## Sus scrofa RALY (RALY heterogeneous nuclear ribonucleoprotein)

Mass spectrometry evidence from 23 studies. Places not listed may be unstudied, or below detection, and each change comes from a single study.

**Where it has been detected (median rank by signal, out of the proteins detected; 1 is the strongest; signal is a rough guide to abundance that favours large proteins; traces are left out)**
* peripheral blood mononuclear cells	rank 360 of 2800 (1 study)
* pancreatic ductal organoids	rank 770 of 8300 (1 study)
* pancreas	rank 760 of 6500 (2 studies, 690 to 840)
* granulosa cells	rank 660 of 3700 (2 studies, 500 to 830)
* cecum	rank 750 of 3500 (1 study)
* airway leukocytes	rank 670 of 2400 (1 study)
* lung	rank 900 of 4200 (2 studies, 890 to 920)
* duodenum	rank 850 of 3500 (1 study)
* IPEC-J2 cells (Sus scrofa with Salmonella enterica)	rank 650 of 2100 (1 study)
* IPEC-J2 cells	rank 660 of 2000 (1 study)
* ileum	rank 860 of 3300 (1 study)
* lung	rank 1100 of 4600 (1 study)
* stomach pylorus	rank 930 of 3000 (1 study)
* anterior pituitary cells	rank 1500 of 6400 (1 study)
* liver	rank 1500 of 5600 (1 study)
* kidney	rank 1200 of 3300 (1 study)
* right atrium	rank 1600 of 5200 (1 study)
* endometrium	rank 1700 of 5100 (1 study)
* left atrium	rank 1700 of 5200 (1 study)
* glomerulus	rank 940 of 1400 (1 study)
* jejunum	rank 1500 of 3500 (1 study)
* lung upper lobe	rank 1500 of 2900 (1 study)
* right ventricle	rank 2000 of 5000 (1 study)
* lung lower lobe	rank 1600 of 3200 (1 study)
* longissimus dorsi muscle	rank 2000 of 5100 (1 study)
* left ventricle	rank 2000 of 5000 (1 study)
* distal colon	rank 1700 of 3200 (1 study)
* heart	rank 1500 of 2400 (1 study)
* skeletal muscle	rank 1900 of 3000 (1 study)
* heart left ventricle	rank 2100 of 3500 (1 study)
* proximal colon	rank 2200 of 3500 (1 study)
* caudate nucleus	rank 3200 of 5100 (1 study)

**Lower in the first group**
* 6 months vs 0 months old, small-body Lijiang pigs, in longissimus dorsi muscle of small-body Lijiang pigs: 1.6x (n=3)